# Eukaryotic translation initiation factor 2A (SPBC4B4.04), Schizosaccharomyces pombe

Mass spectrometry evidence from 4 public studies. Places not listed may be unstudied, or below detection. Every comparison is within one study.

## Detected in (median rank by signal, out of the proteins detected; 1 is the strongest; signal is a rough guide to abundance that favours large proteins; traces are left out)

* cultured cells  no. 750 of 2400 (3 studies, 630 to 840)

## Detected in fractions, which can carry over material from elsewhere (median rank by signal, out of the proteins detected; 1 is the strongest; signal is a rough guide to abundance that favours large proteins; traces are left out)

* cultured cells, culture medium  no. 280 of 2800 (1 study)

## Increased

* phosphate starvation for 12 h vs phosphate-replete medium, in culture medium of Schizosaccharomyces pombe cells grown in defined synthetic medium for 12 h: 3.9-fold (n=3)